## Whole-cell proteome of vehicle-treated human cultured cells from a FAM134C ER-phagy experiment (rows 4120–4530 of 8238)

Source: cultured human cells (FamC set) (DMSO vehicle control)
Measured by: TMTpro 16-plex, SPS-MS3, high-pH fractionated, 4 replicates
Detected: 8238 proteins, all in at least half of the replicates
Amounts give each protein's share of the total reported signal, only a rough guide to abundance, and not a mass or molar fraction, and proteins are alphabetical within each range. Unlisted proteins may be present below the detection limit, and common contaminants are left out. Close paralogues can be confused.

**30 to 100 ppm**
4-aminobutyrate aminotransferase, mitochondrial (ABAT); sn-1-specific diacylglycerol lipase ABHD11 (ABHD11); Tyrosine-protein kinase ABL1 (ABL1); Tyrosine-protein kinase ABL2 (ABL2); Axin interactor, dorsalization-associated protein (AIDA); Allograft inflammatory factor 1-like (AIF1L); Alpha-1,2-mannosyltransferase ALG9 (ALG9); Nucleic acid dioxygenase ALKBH1 (ALKBH1).
RNA demethylase ALKBH5 (ALKBH5); Angiomotin-like protein 1 (AMOTL1); Amphiphysin (AMPH); Ankyrin repeat and IBR domain-containing protein 1 (ANKIB1); Ankyrin repeat domain-containing protein 27 (ANKRD27); Serine/threonine-protein phosphatase 6 regulatory ankyrin repeat subunit B (ANKRD44); AP-1 complex subunit gamma-like 2 (AP1G2); AP-5 complex subunit zeta-1 (AP5Z1).
Apoptotic protease-activating factor 1 (APAF1); Amyloid beta precursor protein binding family B member 1 (APBB1); Amyloid beta precursor protein binding family B member 2 (APBB2); Amyloid beta precursor like protein 2 (APLP2); DNA dC->dU-editing enzyme APOBEC-3C (APOBEC3C); Amyloid protein-binding protein 2 (APPBP2); DCC-interacting protein 13-alpha (APPL1); ADP-ribosylation factor-related protein 1 (ARFRP1).
Arginase-2, mitochondrial (ARG2); Arginine and glutamate-rich protein 1 (ARGLU1); AT-rich interactive domain-containing protein 4A (ARID4A); Armadillo repeat-containing protein 1 (ARMC1); Armadillo repeat-containing X-linked protein 1 (ARMCX1); Armadillo-like helical domain-containing protein 3 (ARMH3); Actin-related protein 2/3 complex subunit 1A (ARPC1A); Arpin (ARPIN).
Ankyrin repeat and SOCS box protein 6 (ASB6); Argininosuccinate synthase (ASS1); ATPase family AAA domain-containing protein 3B (ATAD3B); Polyamine-transporting ATPase 13A3 (ATP13A3); ATP synthase peripheral stalk subunit F6, mitochondrial (ATP5PF); V-type proton ATPase 116 kDa subunit a 2 (ATP6V0A2); V-type proton ATPase 16 kDa proteolipid subunit c (ATP6V0C); ATR-interacting protein (ATRIP).
Methylglutaconyl-CoA hydratase, mitochondrial (AUH); BRISC and BRCA1-A complex member 1 (BABAM1); BRISC and BRCA1-A complex member 2 (BABAM2); BRCA1-associated RING domain protein 1 (BARD1); Basal cell adhesion molecule (BCAM); B-cell receptor-associated protein 29 (BCAP29); 2-oxoisovalerate dehydrogenase subunit alpha, mitochondrial (BCKDHA); Protein bicaudal D homolog 1 (BICD1).
Bridging integrator 3 (BIN3); Bridge-like lipid transfer protein family member 3A (BLTP3A); Polycomb complex protein BMI-1 (BMI1); BMP-2-inducible protein kinase (BMP2K); BolA-like protein 2 (BOLA2); Breast cancer metastasis-suppressor 1 (BRMS1); BSD domain-containing protein 1 (BSDC1); Glycoprotein-N-acetylgalactosamine 3-beta-galactosyltransferase 1 (C1GALT1).
Mitochondrial protein C2orf69 (C2orf69); CDK2-associated and cullin domain-containing protein 1 (CACUL1); Calcium-binding and coiled-coil domain-containing protein 1 (CALCOCO1); F-actin-capping protein subunit alpha-2 (CAPZA2); Cystathionine beta-synthase-like protein (CBSL); E3 SUMO-protein ligase CBX4 (CBX4); Coiled-coil domain-containing protein 102A (CCDC102A); Cyclin-L1 (CCNL1).
CD2 antigen cytoplasmic tail-binding protein 2 (CD2BP2); Ubiquitin-conjugating enzyme E2 R1 (CDC34); Cyclin-dependent kinase 5 (CDK5); Cyclin-dependent kinase 8 (CDK8); Chromodomain Y-like protein 2 (CDYL2); Major centromere autoantigen B (CENPB); Centromere protein L (CENPL); Centrosome-associated protein 350 (CEP350).
Centrosomal protein of 76 kDa (CEP76); Centrosomal protein of 97 kDa (CEP97); Choline/ethanolaminephosphotransferase 1 (CEPT1); Cilia- and flagella-associated protein 20 (CFAP20); Charged multivesicular body protein 2a (CHMP2A); Charged multivesicular body protein 2b (CHMP2B); Chondroitin sulfate synthase 1 (CHSY1); CDGSH iron-sulfur domain-containing protein 1 (CISD1).
Protein CLEC16A (CLEC16A); Citramalyl-CoA lyase, mitochondrial (CLYBL); Carboxymethylenebutenolidase homolog (CMBL); CCR4-NOT transcription complex subunit 11 (CNOT11); Conserved oligomeric Golgi complex subunit 8 (COG8); COMM domain-containing protein 6 (COMMD6); COP9 signalosome complex subunit 7b (COPS7B); Cytochrome c oxidase assembly protein COX19 (COX19).
Copine-1 (CPNE1); EF-hand calcium-binding domain-containing protein 4B (CRACR2A); Protein disulfide isomerase CRELD2 (CRELD2); Cytokine receptor-like factor 3 (CRLF3); Alpha-crystallin B chain (CRYAB); Casein kinase I isoform gamma-3 (CSNK1G3); Cystatin-B (CSTB); Cytochrome b-245 chaperone 1 (CYBC1).
Ubiquitin carboxyl-terminal hydrolase CYLD (CYLD); DDB1- and CUL4-associated factor 7 (DCAF7); Phospholipase DDHD1 (DDHD1); D-dopachrome decarboxylase (DDT); Probable ATP-dependent RNA helicase DDX43 (DDX43); DENN domain-containing protein 10 (DENND10); Diacylglycerol kinase zeta (DGKZ); D-glutamate cyclase, mitochondrial (DGLUCY).
Probable ATP-dependent RNA helicase DHX35 (DHX35); ATP synthase subunit s, mitochondrial (DMAC2L); DnaJ homolog subfamily C member 5 (DNAJC5); Dynamin-3 (DNM3); DNA (cytosine-5)-methyltransferase 3B (DNMT3B); 2-(3-amino-3-carboxypropyl)histidine synthase subunit 1 (DPH1); Dipeptidyl peptidase 2 (DPP7); Ribonuclease 3 (DROSHA).
tRNA-dihydrouridine(16/17) synthase [NAD(P)(+)]-like (DUS1L); Dynein light chain roadblock-type 1 (DYNLRB1); Transcription factor E2F4 (E2F4); Protein EFR3 homolog A (EFR3A); Eukaryotic translation initiation factor 4E transporter (EIF4ENIF1); ELMO domain-containing protein 2 (ELMOD2); ER membrane protein complex subunit 4 (EMC4); Enolase-phosphatase E1 (ENOPH1).
Electron transfer flavoprotein-ubiquinone oxidoreductase, mitochondrial (ETFDH); Persulfide dioxygenase ETHE1, mitochondrial (ETHE1); Protein C-ets-1 (ETS1); Transcription factor ETV6 (ETV6); Exosome complex component RRP41 (EXOSC4); Exostosin-like 3 (EXTL3); Acyl-CoA (8-3)-desaturase (FADS1); Fatty acid desaturase 3 (FADS3).
Serine protease FAM111B (FAM111B); Protein FAM83H (FAM83H); F-box only protein 11 (FBXO11); F-box only protein 7 (FBXO7); Protein fem-1 homolog B (FEM1B); Fermitin family homolog 1 (FERMT1); Folliculin (FLCN); Ketosamine-3-kinase (FN3KRP).
Fos-related antigen 2 (FOSL2); Forkhead box protein M1 (FOXM1); FERM domain-containing protein 5 (FRMD5); Ferritin heavy chain (FTH1); Gamma-aminobutyric acid receptor-associated protein-like 2 (GABARAPL2); Galactocerebrosidase (GALC); Polypeptide N-acetylgalactosaminyltransferase 14 (GALNT14); Polypeptide N-acetylgalactosaminyltransferase 16 (GALNT16).
Glutamine amidotransferase-like class 1 domain-containing protein 1 (GATD1); GRIP and coiled-coil domain-containing protein 1 (GCC1); Intron Large complex component GCFC2 (GCFC2); Vitamin K-dependent gamma-carboxylase (GGCX); Gametogenetin-binding protein 2 (GGNBP2); DNA replication complex GINS protein PSF1 (GINS1); DNA replication complex GINS protein PSF2 (GINS2); DNA replication complex GINS protein SLD5 (GINS4).
Golgi-associated plant pathogenesis-related protein 1 (GLIPR2); GON-4-like protein (GON4L); Golgi reassembly-stacking protein 2 (GORASP2); GPI-anchor transamidase component GPAA1 (GPAA1); Glycerol-3-phosphate acyltransferase 1, mitochondrial (GPAM); Glypican-6 (GPC6); Protein GPR107 (GPR107); G-protein-signaling modulator 1 (GPSM1).
Beta-adrenergic receptor kinase 1 (GRK2); GrpE protein homolog 2, mitochondrial (GRPEL2); Glutathione S-transferase C-terminal domain-containing protein (GSTCD); General transcription factor IIH subunit 2 (GTF2H2); G2 and S phase-expressed protein 1 (GTSE1); 2-hydroxyacyl-CoA lyase 1 (HACL1); Serine/threonine-protein kinase haspin (HASPIN); HAUS augmin-like complex subunit 3 (HAUS3).
HAUS augmin-like complex subunit 5 (HAUS5); Adenosine 5'-monophosphoramidase HINT1 (HINT1); Inactive hydroxysteroid dehydrogenase-like protein 1 (HSDL1); Intraflagellar transport protein 27 homolog (IFT27); Intraflagellar transport protein 56 (IFT56); Integrator complex subunit 7 (INTS7); Iron-sulfur cluster assembly 1 homolog, mitochondrial (ISCA1); Kelch repeat and BTB domain-containing protein 2 (KBTBD2).
E3 ubiquitin-protein ligase KCMF1 (KCMF1); Voltage-gated potassium channel subunit beta-2 (KCNAB2); Keratinocyte-associated transmembrane protein 2 (KCT2); Lysine-specific demethylase 5C (KDM5C); Lysine-specific demethylase 6A (KDM6A); GTPase KRas (KRAS); Krev interaction trapped protein 1 (KRIT1); Laminin subunit alpha-5 (LAMA5).
Glutathione S-transferase LANCL1 (LANCL1); Leucine carboxyl methyltransferase 1 (LCMT1); Low density lipoprotein receptor adapter protein 1 (LDLRAP1); Galectin-related protein (LGALSL); U6 snRNA-associated Sm-like protein LSm8 (LSM8); MAP kinase-activating death domain protein (MADD); E3 ubiquitin-protein transferase MAEA (MAEA); Melanoma-associated antigen D1 (MAGED1).
Mannosyl-oligosaccharide 1,2-alpha-mannosidase IA (MAN1A1); Mitogen-activated protein kinase kinase kinase kinase 2 (MAP4K2); Mitogen-activated protein kinase kinase kinase kinase 3 (MAP4K3); Mitogen-activated protein kinase 14 (MAPK14); Microsomal glutathione S-transferase 1 (MGST1); Mesoderm induction early response protein 1 (MIER1); Protein MIS12 homolog (MIS12); E3 ubiquitin-protein ligase makorin-2 (MKRN2).
Matrix metalloproteinase-14 (MMP14); DBH-like monooxygenase protein 1 (MOXD1); MAGUK p55 subfamily member 2 (MPP2); Large ribosomal subunit protein bL35m (MRPL35); Large ribosomal subunit protein mL48 (MRPL48); Mitochondrial carrier homolog 1 (MTCH1); Mitochondrial fission regulator 1-like (MTFR1L); Myotrophin (MTPN).
NGFI-A-binding protein 2 (NAB2); Alpha-N-acetylgalactosaminidase (NAGA); Neurobeachin-like protein 1 (NBEAL1); NADH dehydrogenase [ubiquinone] 1 alpha subcomplex subunit 13 (NDUFA13); NADH dehydrogenase [ubiquinone] 1 alpha subcomplex subunit 6 (NDUFA6); NADH dehydrogenase [ubiquinone] 1 beta subcomplex subunit 3 (NDUFB3); NADH dehydrogenase [ubiquinone] 1 beta subcomplex subunit 9 (NDUFB9); NADH dehydrogenase [ubiquinone] iron-sulfur protein 7, mitochondrial (NDUFS7).
Neuronal growth regulator 1 (NEGR1); Neudesin (NENF); Nuclear factor of activated T-cells, cytoplasmic 1 (NFATC1); Nuclear factor 1 B-type (NFIB); Peptide-N(4)-(N-acetyl-beta-glucosaminyl)asparagine amidase (NGLY1); NHS-like protein 3 (NHSL3); Protein NipSnap homolog 3A (NIPSNAP3A); Nicotinamide/nicotinic acid mononucleotide adenylyltransferase 1 (NMNAT1).
RNA-binding protein Nova-2 (NOVA2); COUP transcription factor 2 (NR2F2); Nuclear respiratory factor 1 (NRF1); E3 SUMO-protein ligase NSE2 (NSMCE2); N-terminal Xaa-Pro-Lys N-methyltransferase 1 (NTMT1); Cytosolic Fe-S cluster assembly factor NUBP2 (NUBP2); Numb-like protein (NUMBL); Nucleoporin NUP42 (NUP42).
ORC ubiquitin ligase 1 (OBI1); Centriole and centriolar satellite protein OFD1 (OFD1); tRNA N6-adenosine threonylcarbamoyltransferase (OSGEP); OTU domain-containing protein 7B (OTUD7B); Endoplasmic reticulum protein SC65 (P3H4); Pantothenate kinase 2, mitochondrial (PANK2); 4'-phosphopantetheine phosphatase (PANK4); Presenilin-associated rhomboid-like protein, mitochondrial (PARL).
Protein mono-ADP-ribosyltransferase PARP10 (PARP10); POZ-, AT hook-, and zinc finger-containing protein 1 (PATZ1); Programmed cell death protein 4 (PDCD4); cGMP-specific 3',5'-cyclic phosphodiesterase (PDE5A); Astrocytic phosphoprotein PEA-15 (PEA15); Membrane-associated progesterone receptor component 2 (PGRMC2); Polyhomeotic-like protein 1 (PHC1); PHD finger protein 12 (PHF12).
PHD finger protein 23 (PHF23); GPI ethanolamine phosphate transferase 3, catalytic subunit (PIGO); Peptidyl-prolyl cis-trans isomerase NIMA-interacting 4 (PIN4); Type 1 phosphatidylinositol 4,5-bisphosphate 4-phosphatase (PIP4P1); Plakophilin-3 (PKP3); Bifunctional polynucleotide phosphatase/kinase (PNKP); Calcium-independent phospholipase A2-gamma (PNPLA8); Pogo transposable element with KRAB domain (POGK).
Protein O-glucosyltransferase 3 (POGLUT3); DNA polymerase epsilon subunit 3 (POLE3); DNA-directed RNA polymerase II subunit RPB7 (POLR2G); DNA-directed RNA polymerase III subunit RPC4 (POLR3D); Serum paraoxonase/arylesterase 2 (PON2); Phosphopantothenate--cysteine ligase (PPCS); Peptidyl-prolyl cis-trans isomerase C (PPIC); Peptidyl-prolyl cis-trans isomerase-like 3 (PPIL3).
Protein phosphatase 1F (PPM1F); Protein phosphatase 1 regulatory subunit 12C (PPP1R12C); Serine/threonine-protein phosphatase 2A catalytic subunit alpha isoform (PPP2CA); Melanoma antigen preferentially expressed in tumors (PRAME); PR domain zinc finger protein 10 (PRDM10); Peroxiredoxin-4 (PRDX4); Protein kinase C theta type (PRKCQ); Ribose-phosphate pyrophosphokinase 2 (PRPS2).
Proteasome subunit beta type-8 (PSMB8); Polypyrimidine tract-binding protein 2 (PTBP2); Protein tyrosine phosphatase type IVA 1 (PTP4A1); Receptor-type tyrosine-protein phosphatase kappa (PTPRK); Peroxidasin homolog (PXDN); Partner of Y14 and mago (PYM1); Ras-related protein Rab-7L1 (RAB29); Ras-related protein Rab-5A (RAB5A).
Ras-related protein Rab-5B (RAB5B); Rab-like protein 6 (RABL6); Cell cycle checkpoint protein RAD17 (RAD17); RAF proto-oncogene serine/threonine-protein kinase (RAF1); Reticulocalbin-3 (RCN3); Receptor expression-enhancing protein 3 (REEP3); Receptor expression-enhancing protein 4 (REEP4); Transcription factor RelB (RELB).
Protein RER1 (RER1); Riboflavin kinase (RFK); Inactive rhomboid protein 2 (RHBDF2); RAB7A-interacting MON1-CCZ1 complex subunit 1 (RIMOC1); Serine/threonine-protein kinase RIO2 (RIOK2); Regulator of microtubule dynamics protein 2 (RMDN2); E3 ubiquitin-protein ligase RNF114 (RNF114); Replication protein A 32 kDa subunit (RPA2).
Mitochondrial mRNA pseudouridine synthase RPUSD3 (RPUSD3); Ras-related GTP-binding protein A (RRAGA); Arginine/serine-rich coiled-coil protein 2 (RSRC2); NAD(P)H oxidoreductase RTN4IP1, mitochondrial (RTN4IP1); RWD domain-containing protein 1 (RWDD1); Sterile alpha motif domain-containing protein 1 (SAMD1); Protein salvador homolog 1 (SAV1); Secretory carrier-associated membrane protein 1 (SCAMP1).
Sex comb on midleg-like protein 2 (SCML2); Syndecan-1 (SDC1); Signal peptidase complex catalytic subunit SEC11C (SEC11C); Selenoprotein S (SELENOS); Serpin B8 (SERPINB8); Adapter SH3BGRL (SH3BGRL); SHC-transforming protein 1 (SHC1); Peroxisomal membrane protein PMP34 (SLC25A17).
Mitochondrial carnitine/acylcarnitine carrier protein (SLC25A20); Sulfate transporter (SLC26A2); Acetyl-coenzyme A transporter 1 (SLC33A1); Sodium-coupled neutral amino acid symporter 1 (SLC38A1); Solute carrier family 52, riboflavin transporter, member 2 (SLC52A2); Cystine/glutamate transporter (SLC7A11); Structure-specific endonuclease subunit SLX4 (SLX4); Stromal membrane-associated protein 2 (SMAP2).
E3 ubiquitin-protein ligase SMURF2 (SMURF2); N-lysine methyltransferase SMYD2 (SMYD2); snRNA-activating protein complex subunit 4 (SNAPC4); Small nuclear ribonucleoprotein E (SNRPE); Sorting nexin-17 (SNX17); Sorting nexin-4 (SNX4); Vinexin (SORBS3); Ankyrin repeat domain-containing protein SOWAHC (SOWAHC).
Transcription factor SOX-9 (SOX9); Spartin (SPART); Protein Spindly (SPDL1); Maspardin (SPG21); Steroid receptor RNA activator 1 (SRA1); Translocon-associated protein subunit gamma (SSR3); AMSH-like protease (STAMBPL1); Metalloreductase STEAP3 (STEAP3).
Stromal interaction molecule 1 (STIM1); Syntaxin-2 (STX2); Surfeit locus protein 2 (SURF2); Surfeit locus protein 4 (SURF4); Pre-mRNA-splicing factor SYF2 (SYF2); Nesprin-3 (SYNE3); E3 ubiquitin-protein ligase synoviolin (SYVN1); TBC domain-containing protein kinase-like protein (TBCK).
V-type proton ATPase 116 kDa subunit a 3 (TCIRG1); Tyrosyl-DNA phosphodiesterase 2 (TDP2); Tudor domain-containing protein 3 (TDRD3); Transcriptional enhancer factor TEF-1 (TEAD1); Telomeric repeat-binding factor 1 (TERF1); Thy-1 membrane glycoprotein (THY1); Cytotoxic granule associated RNA binding protein TIA1 (TIA1); Mitochondrial import inner membrane translocase subunit Tim17-B (TIMM17B).
Tight junction-associated protein 1 (TJAP1); Transmembrane protein 245 (TMEM245); BTB/POZ domain-containing adapter for CUL3-mediated RhoA degradation protein 2 (TNFAIP1); Toll-interacting protein (TOLLIP); Target of Myb1 membrane trafficking protein (TOM1); DNA topoisomerase 3-beta-1 (TOP3B); Torsin-1A (TOR1A); Tropomyosin alpha-3 chain (TPM3).
EKC/KEOPS complex subunit TPRKB (TPRKB); Trafficking protein particle complex subunit 13 (TRAPPC13); Pseudouridylate synthase TRUB1 (TRUB1); Tuberin (TSC2); tRNA-splicing endonuclease subunit Sen2 (TSEN2); tRNA-splicing endonuclease subunit Sen34 (TSEN34); Alpha-tocopherol transfer protein-like (TTPAL); Gamma-tubulin complex component 4 (TUBGCP4).
Gamma-tubulin complex component 6 (TUBGCP6); Tubby-related protein 3 (TULP3); Thioredoxin, mitochondrial (TXN2); tRNA wybutosine-synthesizing protein 5 (TYW5); UDP-N-acetylhexosamine pyrophosphorylase-like protein 1 (UAP1L1); Ubiquitin-conjugating enzyme E2 J1 (UBE2J1); Ubiquitin-conjugating enzyme E2 R2 (UBE2R2); Protein unc-13 homolog B (UNC13B).
Regulator of nonsense transcripts 3A (UPF3A); Ubiquinol-cytochrome c reductase complex assembly factor 1 (UQCC1); Ubiquinol-cytochrome c reductase complex assembly factor 2 (UQCC2); Cytochrome b-c1 complex subunit 8 (UQCRQ); Ubiquitin carboxyl-terminal hydrolase 46 (USP46); UDP-glucuronic acid decarboxylase 1 (UXS1); Neurosecretory protein VGF (VGF); Intermembrane lipid transfer protein VPS13B (VPS13B).
Vacuolar protein sorting-associated protein 26B (VPS26B); Vacuolar protein sorting-associated protein 37B (VPS37B); Vacuolar protein sorting-associated protein 52 homolog (VPS52); Vesicle transport through interaction with t-SNAREs homolog 1A (VTI1A); Vesicle transport through interaction with t-SNAREs homolog 1B (VTI1B); WASH complex subunit 3 (WASHC3); WD repeat and FYVE domain-containing protein 1 (WDFY1); WD repeat-containing protein 54 (WDR54).
WD repeat-containing protein 62 (WDR62); WD repeat-containing protein 76 (WDR76); WD repeat-containing protein 91 (WDR91); Protein wntless homolog (WLS); WW domain-containing transcription regulator protein 1 (WWTR1); DNA repair protein XRCC4 (XRCC4); Zinc finger and BTB domain-containing protein 40 (ZBTB40); Zinc finger CCHC domain-containing protein 9 (ZCCHC9).
Palmitoyltransferase ZDHHC5 (ZDHHC5); AN1-type zinc finger protein 5 (ZFAND5); Zinc finger protein-like 1 (ZFPL1); Abscission/NoCut checkpoint regulator (ZFYVE19); Zinc fingers and homeoboxes protein 1 (ZHX1); Zinc finger protein 131 (ZNF131); Zinc finger protein 318 (ZNF318); Zinc finger protein 346 (ZNF346).
Zinc finger protein 532 (ZNF532); Zinc finger protein 639 (ZNF639); Protein ZNRD2 (ZNRD2).